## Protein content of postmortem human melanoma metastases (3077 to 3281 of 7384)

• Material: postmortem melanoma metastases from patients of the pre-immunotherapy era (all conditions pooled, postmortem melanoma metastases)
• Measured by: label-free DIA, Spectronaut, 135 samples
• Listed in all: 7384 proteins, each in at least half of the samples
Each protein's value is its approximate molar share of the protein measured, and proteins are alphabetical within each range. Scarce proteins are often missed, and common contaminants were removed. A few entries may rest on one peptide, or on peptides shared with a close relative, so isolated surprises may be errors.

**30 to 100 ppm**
• AASDH
• ACAA1
• ACSF2
• ACSL4
• ACYP2
• ALDH1A2
• ALG6
• ARAP2
• ARFGAP2
• ARL2BP
• ARMCX1
• ASF1B
• B3GAT3
• BAZ1B
• BCAS2
• BNIP1
• BRI3BP
• C8orf82
• CA14
• CCDC25
• CDK5RAP3
• CFAP20
• CFI
• CHERP
• CHLSN
• CHMP2B
• CILK1
• CLPTM1
• CNTN1
• COA6
• COG5
• COL5A3
• COQ5
• COX20
• CPSF1
• CRELD1
• CRYZL1
• CSTF1
• CUL1
• CUL4B
• CYB561A3
• CYBRD1
• DFFA
• DGKA
• DHCR24
• DIAPH1
• DNAJC13
• DRG2
• DYNLT1
• ELN
• EMC6
• ENOPH1
• EPS15
• EPS15L1
• EXOSC6
• F9
• FARP1
• FCGR2B
• FCHO2
• FHL2
• FKBP8
• FNDC3A
• FOXK1
• FUCA2
• GAPDHS
• GIMAP4
• GIT1
• GIT2
• GLUD2
• GNL2
• GOLGA4
• GPR89A/GPR89B
• HACD2
• HDAC5
• HGS
• HK3
• HLA-DPB1
• IGFBP2
• IGKV2-24
• JAG1
• KIF2A
• KIRREL1
• KPNA1
• KPNA2
• KPNA6
• KRR1
• LARS2
• LITAF
• LONP2
• LPCAT3
• LRRFIP2
• LTBP1
• LUC7L3
• LYAR
• LYN
• MCU
• MFN2
• MFSD1
• MMGT1
• MPC2
• MRM3
• MRPL1
• MRPL15
• MRPL24
• MRPL50
• MRPS17
• MTCH1
• MYBBP1A
• MYO15A
• MYO1D
• NAXD
• NCBP2
• NDUFA11
• NDUFA3
• NDUFV3
• NEMF
• NOC3L
• NOP10
• NRM
• NSUN6
• NTPCR
• OLFML1
• PALM2AKAP2
• PDE12
• PIGU
• PLXNA1
• PPM1A
• PPM1B
• PPOX
• PPP2R5D
• PPWD1
• PRCC
• PREB
• PRKAR2B
• PRNP
• PRPF4
• PRPSAP1
• PRRC2C
• PTGIS
• PTPN6
• PTPRZ1
• PUS1
• RAB12
• RAB38
• RANBP17
• RBM28
• RBMXL1
• RDH14
• ROCK2
• RP2
• RPAP1
• RPP38
• RRP1
• SCAMP1
• SEC16A
• SEPHS1
• SGCD
• SHOC2
• SHTN1
• SIGMAR1
• SLC16A3
• SMURF1
• SNAPIN
• SNTB1
• SORT1
• SPN
• SRGAP2
• SRPRA
• SRPX
• SSBP3
• STAM
• STAM2
• STAMBP
• STK39
• SUN1
• SUPT4H1
• TACC1
• TAOK1
• TBCD
• TBL1X
• TBL1XR1
• TFAP2A
• THUMPD1
• TIMM50
• TMEM30A
• TMUB1
• TNKS1BP1
• TRIOBP
• TRIP10
• TUBG1
• TXNL4A
• UBE2L6
• UBE2O
• UBE4A
• UBR4
• USP15
• VPS16
• VPS26B
• VPS28
• VPS33A
• WDR82
• YIF1B
• YTHDF3
• ZBTB11
• ZFPL1